== Adenylyl cyclase-associated protein (cap1) in Danio rerio [Q6YBS2] ==

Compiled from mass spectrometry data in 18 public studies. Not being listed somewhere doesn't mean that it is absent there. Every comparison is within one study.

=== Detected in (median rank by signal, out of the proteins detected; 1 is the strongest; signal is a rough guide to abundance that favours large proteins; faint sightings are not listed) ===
PAC2 cells — no. 72 of 6400 (1 study)
embryo — no. 170 of 1500 (3 studies, 120 to 200)
heart atrium — no. 130 of 830 (1 study)
larva — no. 180 of 1300 (1 study)
sperm — no. 360 of 4700 (1 study)
larval trunk — no. 410 of 5700 (1 study)
eye — no. 220 of 1700 (2 studies, 200 to 240)
endothelial cells — no. 260 of 2000 (1 study)
telencephalon — no. 160 of 700 (1 study)
atrium — no. 460 of 5300 (1 study)
testis — no. 220 of 1100 (1 study)
gut — no. 140 of 480 (1 study)
tectum and habenula — no. 190 of 720 (1 study)
ventricle — no. 520 of 5000 (1 study)
medulla oblongata — no. 200 of 580 (1 study)
liver — no. 530 of 3000 (2 studies, 220 to 830)
gastrointestinal tract — no. 600 of 1700 (1 study)
heart — no. 540 of 1200 (1 study)

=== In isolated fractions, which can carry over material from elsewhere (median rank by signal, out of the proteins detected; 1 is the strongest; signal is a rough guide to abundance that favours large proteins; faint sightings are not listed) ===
retina photoreceptors, outer segments — no. 220 of 1000 (1 study)